Os06g0632200 – Os06g0632200 protein in Oryza sativa

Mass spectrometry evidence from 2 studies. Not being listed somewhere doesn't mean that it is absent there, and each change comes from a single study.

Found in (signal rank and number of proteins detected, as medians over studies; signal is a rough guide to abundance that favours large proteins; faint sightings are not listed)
- shoot (Oryza sativa with Rhizoctonia solani)	#940 of 4300 (1 study)
- shoot	#980 of 4300 (1 study)

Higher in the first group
- Schizotetranychus oryzae infestation vs control [leaves of greenhouse-grown Oryza sativa cv. Nipponbare plants]: 1.8-fold (n=3)